PE 16:0_16:1

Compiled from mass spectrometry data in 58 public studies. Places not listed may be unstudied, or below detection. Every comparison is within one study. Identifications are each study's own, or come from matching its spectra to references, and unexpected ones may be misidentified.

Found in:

- liver (Mus musculus)	7 studies
- MIA PaCa-2 cells (Homo sapiens)	3 studies
- blood plasma (Mus musculus)	3 studies
- blood plasma (Homo sapiens)	2 studies
- A549 cells (Homo sapiens)	2 studies
- MDA-MB-231 cells (Homo sapiens)	2 studies
- PANC-1 cells (Homo sapiens)	2 studies
- brain (Mus musculus)	2 studies
- ear skin (Mus musculus)	2 studies
- basal ganglia (Mus musculus)	2 studies
- cerebellum (Mus musculus)	2 studies
- cerebral cortex (Mus musculus)	2 studies
- hippocampus (Mus musculus)	2 studies
- hypothalamus (Mus musculus)	2 studies
- medulla (Mus musculus)	2 studies
- midbrain (Mus musculus)	2 studies
- olfactory bulb (Mus musculus)	2 studies
- pons (Mus musculus)	2 studies
- thalamus (Mus musculus)	2 studies
- right ventricle (Ovis aries)	2 studies
- 1771 cells (Canis lupus familiaris)	1 study
- 17CM98 cells (Canis lupus familiaris)	1 study
- Abram cells (Canis lupus familiaris)	1 study
- Angus cells (Canis lupus familiaris)	1 study
- Bliley cells (Canis lupus familiaris)	1 study
- C2 cells (Canis lupus familiaris)	1 study
- CML10C2 cells (Canis lupus familiaris)	1 study
- CML6M cells (Canis lupus familiaris)	1 study
- CMT12 cells (Canis lupus familiaris)	1 study
- CMT27 cells (Canis lupus familiaris)	1 study
- CTAC cells (Canis lupus familiaris)	1 study
- Cindy-HSA cells (Canis lupus familiaris)	1 study
- D17 cells (Canis lupus familiaris)	1 study
- DH82 cells (Canis lupus familiaris)	1 study
- Den-HSA cells (Canis lupus familiaris)	1 study
- Gracie cells (Canis lupus familiaris)	1 study
- HMPOS cells (Canis lupus familiaris)	1 study
- Jones cells (Canis lupus familiaris)	1 study
- Kinsey cells (Canis lupus familiaris)	1 study
- McKinley cells (Canis lupus familiaris)	1 study
- Moresco cells (Canis lupus familiaris)	1 study
- Nike cells (Canis lupus familiaris)	1 study
- OS24 cells (Canis lupus familiaris)	1 study
- OSA8 cells (Canis lupus familiaris)	1 study
- PARKS cells (Canis lupus familiaris)	1 study
- SB cells (Canis lupus familiaris)	1 study
- STSA-1 cells (Canis lupus familiaris)	1 study
- Tyler1 cells (Canis lupus familiaris)	1 study
- Tyler2 cells (Canis lupus familiaris)	1 study
- Yamane cells (Canis lupus familiaris)	1 study
- skeletal muscle (Danio rerio)	1 study
- head (Drosophila melanogaster)	1 study
- HEK293 cells (Homo sapiens)	1 study
- dried blood spots (Homo sapiens)	1 study
- blood serum (Homo sapiens)	1 study
- iPSC-derived cardiomyocytes (Homo sapiens)	1 study
- tongue (Homo sapiens)	1 study
- dedifferentiated liposarcoma cells (Homo sapiens)	1 study
- bone (Homo sapiens)	1 study
- stool (Homo sapiens)	1 study
- A375 cells (Homo sapiens)	1 study
- A549 cells (Homo sapiens with Rickettsia parkeri)	1 study
- HCT116 spheroids (Homo sapiens)	1 study
- HT-29 spheroids (Homo sapiens)	1 study
- MCF-7 cells (Homo sapiens)	1 study
- T-47D cells (Homo sapiens)	1 study
- blood (Homo sapiens)	1 study
- Hep3B cells (Homo sapiens)	1 study
- RCC4 cells (Homo sapiens)	1 study
- dorsolateral prefrontal cortex (Homo sapiens)	1 study
- HT-1080 cells (Homo sapiens)	1 study
- adipocyte spheroids (Homo sapiens)	1 study
- glioblastoma stem cells (Homo sapiens)	1 study
- white adipose tissue (Homo sapiens)	1 study
- brain (Mesocricetus auratus)	1 study
- C2C12 cells (Mus musculus)	1 study
- adrenal gland (Mus musculus)	1 study
- brown adipose tissue (Mus musculus)	1 study
- eye (Mus musculus)	1 study
- kidney (Mus musculus)	1 study
- skeletal muscle (Mus musculus)	1 study
- small intestine (Mus musculus)	1 study
- testis (Mus musculus)	1 study
- white adipose tissue (Mus musculus)	1 study
- heart (Mus musculus)	1 study
- bone marrow-derived macrophages (Mus musculus)	1 study
- retina (Mus musculus)	1 study
- embryonic fibroblasts (Mus musculus)	1 study
- lung airways (Mus musculus)	1 study
- lung (Mus musculus)	1 study
- lung (Mus musculus with Mycobacterium tuberculosis)	1 study
- inguinal adipose tissue (Mus musculus)	1 study
- perigonadal adipose tissue (Mus musculus)	1 study
- KPC cells (Mus musculus)	1 study
- tumor allograft (Mus musculus)	1 study
- heart ventricle (Mus musculus)	1 study
- liver tumor (Mus musculus)	1 study
- CD8+ T cells (Mus musculus)	1 study
- spleen (Myotis lucifugus)	1 study
- spleen (Myotis lucifugus with Pseudogymnoascus destructans)	1 study
- white adipose tissue (Myotis lucifugus)	1 study
- kidney (Rattus norvegicus)	1 study
- lung (Rattus norvegicus)	1 study
- liver (Rattus norvegicus)	1 study
- optic chiasm (Xenopus laevis)	1 study
- optic tectum (Xenopus laevis)	1 study

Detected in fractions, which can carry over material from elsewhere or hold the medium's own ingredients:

- skeletal muscle, mitochondria (Homo sapiens)	1 study
- skeletal muscle, mitochondria (Mus musculus)	1 study
- kidney cortex, mitochondria (Rattus norvegicus)	1 study

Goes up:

- serum from older men; diabetes vs non-diabetic controls: 2.5x (n=5)
- anterior midshaft tibial cortical bone of human female body donors; skeletonised bone after 219-872 days outdoors vs fresh bone before placement: 100x (n=4)
- bone marrow-derived macrophages from male C57BL/6J mice; TLR2 ligand (48 h) vs untreated: 8.8x (n=4)
- bone marrow-derived macrophages from male C57BL/6J mice; TLR4 ligand (48 h) vs untreated: 2.2x (n=4)
- bone marrow-derived macrophages from male C57BL/6J mice; TLR7 ligand (48 h) vs untreated: 20x (n=4)
- bone marrow-derived macrophages from male C57BL/6J mice; TLR9 ligand (48 h) vs untreated: 23x (n=4); this study has 3 more such comparisons
- bone marrow-derived macrophages differentiated in culture from C57BL/6J mice; TLR2 ligand (24 h) vs untreated: 2.3x (n=4)
- bone marrow-derived macrophages differentiated in culture from C57BL/6J mice; TLR7 ligand (24 h) vs untreated: 3.2x (n=4)
- bone marrow-derived macrophages differentiated in culture from C57BL/6J mice; TLR9 ligand (24 h) vs untreated: 2.7x (n=4)
- bone marrow-derived macrophages differentiated in culture from C57BL/6J mice; TLR2 ligand (48 h) vs untreated: 8.9x (n=4); this study has 3 more such comparisons
- bone marrow-derived macrophages from C57BL/6J mice; TLR2 ligand (48 h) vs untreated, wild type: 7.6x (n=4)
- bone marrow-derived macrophages from C57BL/6J mice; TLR4 ligand (48 h) vs untreated, wild type: 2.5x (n=4)
- bone marrow-derived macrophages from C57BL/6J mice; TLR2 ligand (48 h) vs untreated, TRIF knockout: 7x (n=4)
- bone marrow-derived macrophages from C57BL/6J mice; TLR3 ligand (48 h) vs untreated, TRIF knockout: 3.8x (n=4)
- bone marrow-derived macrophages from C57BL/6J mice; TLR4 ligand (48 h) vs untreated, TRIF knockout: 5.8x (n=3)
- bone marrow-derived macrophages from C57BL/6J mice; TLR2 ligand (48 h) vs untreated: 6.1x (n=4)
- bone marrow-derived macrophages from C57BL/6J mice; TLR4 ligand (48 h) vs untreated: 3.2x (n=4)
- bone marrow-derived macrophages from C57BL/6J mice; TLR7 ligand (48 h) vs untreated: 8.8x (n=4)
- bone marrow-derived macrophages from C57BL/6J mice; TLR9 ligand (48 h) vs untreated: 7.5x (n=4)
- bone marrow-derived macrophages from C57BL/6J mice; TLR4 ligand (48 h) vs untreated, in MyD88 knockout: 2.3x (n=4)
- bone marrow-derived macrophages from C57BL/6J mice, wild-type; TLR4 ligand vs untreated: 5.1x (n=4)
- bone marrow-derived macrophages from C57BL/6J mice, wild-type; TLR4 ligand plus interferon-gamma vs untreated: 2.7x (n=4)
- bone marrow-derived macrophages from C57BL/6J mice, IFNAR knockout; interferon-gamma vs untreated, in IFNAR knockout cells: 3.4x (n=4)
- bone marrow-derived macrophages from C57BL/6J mice, IFNAR knockout; TLR4 ligand vs untreated, in IFNAR knockout cells: 6.1x (n=4)
- bone marrow-derived macrophages from C57BL/6J mice, IFNAR knockout; TLR4 ligand plus interferon-gamma vs untreated, in IFNAR knockout cells: 4.7x (n=4)
- brown adipose tissue of 8-10 week old male C57BL/6J mice; Fads2 knockout vs wild type: 2.2x (n=3)
- activated OT-I CD8+ T cells from mice expanded in culture; phosphoethanolamine (1 day) vs control medium: 8.4x (n=5)
- activated OT-I CD8+ T cells from mice expanded in culture; phosphoethanolamine (3 days) vs control medium: 5.2x (n=5)
- activated OT-I CD8+ T cells from mice expanded in culture; phosphoethanolamine (5 days) vs control medium: 5.9x (n=5)
- ventricles of 26-week-old male mice; dilated cardiomyopathy vs non-transgenic, both on standard chow: 1.7x (n=7)
- liver of 8-10 week old male C57BL/6J mice; Fads2 knockout vs wild type: 1.7x (n=3)
- liver of female fat-1 transgenic mice fed a high-fat diet; ethanol binge (5 g/kg, 9 h) vs saline, fat-1 mice on a high-fat diet: 2.8x (n=7)
- lung of adult female BALB/c mice; 12 weeks after Mycobacterium tuberculosis infection vs uninfected: 1.5x (n=5)
- human MDA-MB-231 breast cancer cells; Zeb1 stable knockdown vs shCtrl control: 4.6x (n=9)
- human Panc1 pancreatic ductal adenocarcinoma cells; gemcitabine-resistant vs control: 2x (n=3)

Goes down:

- human A375 melanoma cells; vemurafenib-resistant vs parental: 1.6x (n=4)
- blood plasma of adult male FVB/NJ mice; streptozotocin-induced diabetes (16 weeks) vs non-diabetic vehicle: 3.6x (n=6)
- bone marrow-derived macrophages differentiated in culture from C57BL/6J mice; TLR3 ligand (24 h) vs untreated: 1.9x (n=4)
- bone marrow-derived macrophages differentiated in culture from C57BL/6J mice; TLR3 ligand (48 h) vs untreated: 1.8x (n=4)
- bone marrow-derived macrophages from C57BL/6J mice; TLR3 ligand (48 h) vs untreated: 1.5x (n=4)
- bone marrow-derived macrophages from C57BL/6J mice, wild-type; TLR3 ligand vs untreated: 1.5x (n=4)
- human RKI1 patient-derived glioblastoma stem cells; CMPD1 (25 µM, 14 days) persister cells vs untreated parent cells: 2x (n=3)
- human Hep3B cells expressing wild-type PNPLA3; oleic acid (24 h) vs basal medium, in wild-type PNPLA3 cells: 3.2x (n=12)
- human Hep3B cells expressing PNPLA3(I148M); oleic acid (24 h) vs basal medium, in PNPLA3(I148M) cells: 3.2x (n=12)
- human MCF-7 breast cancer cells; giredestrant (7 days) vs DMSO: 1.8x (n=4)
- human MCF-7 breast cancer cells; giredestrant plus palbociclib (7 days) vs DMSO: 2.4x (n=4)
- human MiaPaCa2 pancreatic cancer cells; gemcitabine-resistant vs control: 2.2x (n=3)